Title: VhaM9.7-b – V-type proton ATPase subunit, Drosophila melanogaster

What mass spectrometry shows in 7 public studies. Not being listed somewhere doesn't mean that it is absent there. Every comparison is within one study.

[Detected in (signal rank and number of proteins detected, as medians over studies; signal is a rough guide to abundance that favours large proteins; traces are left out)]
  prepupa  no. 1400 of 6900 (1 study)
  larva  no. 1400 of 5100 (2 studies, 1100 to 1600)
  midgut  no. 970 of 1900 (2 studies, 690 to 1200)
  testis  no. 4000 of 5700 (1 study)

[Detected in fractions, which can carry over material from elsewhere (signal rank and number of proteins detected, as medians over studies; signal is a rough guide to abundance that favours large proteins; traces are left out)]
  L2-4 cells, membranes  no. 650 of 3900 (1 study)

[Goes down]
  P. entomophila infection (6 h) vs uninfected, in dissected guts of adult male Drosophila melanogaster: 1.8-fold (n=5)
  P. entomophila infection (16 h) vs uninfected, in dissected guts of adult male Drosophila melanogaster: 2-fold (n=5)
  P. entomophila infection (16 h) vs uninfected, in dissected guts of adult female Drosophila melanogaster: 2.5-fold (n=5)
  Lsp2 knockdown vs control, in Drosophila melanogaster prepupae: 1.5-fold (n=6)